**BRCA1-A complex subunit Abraxas 1 (Abraxas1) in Mus musculus**

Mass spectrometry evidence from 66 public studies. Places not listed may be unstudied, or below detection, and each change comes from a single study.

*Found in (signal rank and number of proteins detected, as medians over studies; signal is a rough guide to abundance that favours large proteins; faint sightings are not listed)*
* naive CD4+ T cells; rank 2100 of 4200 (2 studies, 2000 to 2100)
* natural killer cells; rank 2300 of 4600 (1 study)
* hepatoma cells; rank 3200 of 8600 (1 study)
* spermatocytes; rank 3000 of 7000 (1 study)
* B cells; rank 3000 of 6800 (2 studies, 2900 to 3200)
* spermatogonia; rank 3200 of 7300 (1 study)
* round spermatids; rank 3200 of 7000 (1 study)
* CD4+ T cells; rank 3300 of 7100 (6 studies, 2000 to 4900)
* muscle stem cells; rank 3200 of 5900 (2 studies, 2700 to 3700)
* microglia; rank 3600 of 7200 (4 studies, 3000 to 6200)
* naive CD8+ T cells; rank 3000 of 4700 (2 studies, 2900 to 3000)
* spleen B cells; rank 3300 of 5900 (2 studies, 3300 to 3400)
* spinal cord macrophages; rank 3900 of 8400 (1 study)
* cultured microglia; rank 3700 of 7000 (1 study)
* lymph node T cells; rank 3800 of 7000 (1 study)
* CGR8 cells; rank 3600 of 6000 (1 study)
* activated CD4+ T cells; rank 3300 of 4800 (1 study)
* T cells; rank 4000 of 6800 (2 studies, 3800 to 4100)
* RAW264.7 cells; rank 3700 of 5700 (2 studies, 3300 to 4100)
* glomeruli; rank 4900 of 9700 (1 study)
* CD8+ T cells; rank 4100 of 6900 (6 studies, 3300 to 4800)
* Neuro-2a cells; rank 4300 of 7200 (2 studies, 4100 to 4500)
* pluripotent stem cells; rank 4200 of 7000 (1 study)
* blood myeloid cells; rank 3900 of 6000 (1 study)
* IMG microglial cells; rank 4600 of 7700 (2 studies, 3800 to 5400)
* γδT17 cells; rank 4200 of 6100 (1 study)
* MIN6 cells; rank 5100 of 8300 (1 study)
* Hepa 1-6 cells; rank 4900 of 7800 (1 study)
* embryonic stem cells; rank 4700 of 7200 (4 studies, 3500 to 5300)
* embryonic fibroblasts; rank 5200 of 8500 (2 studies, 4500 to 6000)
* Th2 cells; rank 4800 of 7100 (1 study)
* spleen; rank 5300 of 8300 (3 studies, 5100 to 5300)
* retina; rank 5200 of 7700 (1 study)

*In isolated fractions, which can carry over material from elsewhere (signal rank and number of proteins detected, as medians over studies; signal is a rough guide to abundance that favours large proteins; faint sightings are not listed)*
* mesothelial cells, membranes; rank 1800 of 6000 (1 study)

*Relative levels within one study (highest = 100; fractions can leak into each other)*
* fractions of neural stem cells: nucleus 100, whole 29, cytosol 20

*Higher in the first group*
* day 3 vs day 0 of reprogramming, wild-type — mouse embryonic fibroblasts and early iPSC colonies during reprogramming with Yamanaka factors — 1.7× (n=3)
* 120 h vs 0 h — mouse embryonic stem cell-derived gastruloids — quantified only in 120 h (n=3)
* zygotene vs leptotene spermatocytes — sorted male germ cells from mouse testis — 1.6× (n=3)

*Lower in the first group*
* LPS + IL-4 stimulation vs naive — primary B cells from mouse lymph nodes, activated in culture — 3.3× (n=3)
* activated vs naive — primary B cells from mouse lymph nodes — 7.8× (n=3)
* LPS and IL-4 (24 h) vs naive — CD19+ B cells sorted from lymph nodes of adult C57BL/6 mice — 3× (n=3)
* anti-CD40 (40 h) vs naive — B cells purified from lymph nodes of adult C57BL/6 mice — 3× (n=3)
* anti-CD40 + IL-4 (40 h) vs naive — B cells purified from lymph nodes of adult C57BL/6 mice — 3.6× (n=3)
* anti-IgM (40 h) vs naive — B cells purified from lymph nodes of adult C57BL/6 mice — 4.4× (n=3)
* anti-IgM + anti-CD40 (40 h) vs naive — B cells purified from lymph nodes of adult C57BL/6 mice — 3.7× (n=3); this study has 2 more such comparisons
* Compound 27 Elovl1 inhibitor (5 days) vs vehicle — cytoplasmic fraction of bone marrow cells from INR leukemic mice co-cultured with bone marrow endothelial cells — 1.9× (n=3)
* Compound 27 Elovl1 inhibitor (7 days) vs vehicle — membrane fraction of bone marrow cells from INR leukemic mice co-cultured with bone marrow endothelial cells — 1.6× (n=3)
* CD3/CD28 stimulation for 48 h vs not stimulated, Foxk1 knockout — CD8+ T cells from wild-type mice — 2.2× (n=4)
* 72 h vs 0 h — mouse embryonic stem cell-derived gastruloids — quantified only in 0 h (n=3)
* postnatal day 5 vs day 2 — oocytes isolated from mouse ovaries — quantified only in P2 (n=6)
* cold (5 °C) vs thermoneutral (30 °C), 3 weeks — subcutaneous white adipose tissue of male C57BL/6J mice — 2.1× (n=5)
* Stra8-Cre Rnu11 (U11 snRNA) knockout vs control — testes of postnatal day 14 mice — 1.7× (n=3)

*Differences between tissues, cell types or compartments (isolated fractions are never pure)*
* nucleus vs whole cell input — mouse neural stem cells — 3.5× higher (n=4)
* nucleus vs cytosol — mouse neural stem cells — 4.8× higher (n=4)
* pDC vs cDC1 — Mus musculus — quantified only in pDC (n=4)

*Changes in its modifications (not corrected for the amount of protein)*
* S355 phosphorylation (Q8BPZ8): quizartinib (24 h) vs untreated — mouse Ba/F3 cells expressing FLT3-ITD with the insertion in the juxtamembrane domain — 2.7× higher (n=4)
* S48 phosphorylation (Q8BPZ8): dexamethasone vs untreated, both insulin-stimulated — mouse 3T3-L1 adipocytes differentiated in culture — 2.2× higher (n=4)
* S48 phosphorylation (Q8BPZ8): quizartinib (24 h) vs untreated — mouse Ba/F3 cells expressing FLT3-ITD with the insertion in the juxtamembrane domain — 2.6× lower (n=4)
* S48 phosphorylation (Q8BPZ8): etoposide (0.5 µM, 4 h) vs untreated — mouse embryonic stem cells grown in SILAC medium — 2.8× higher (n=2)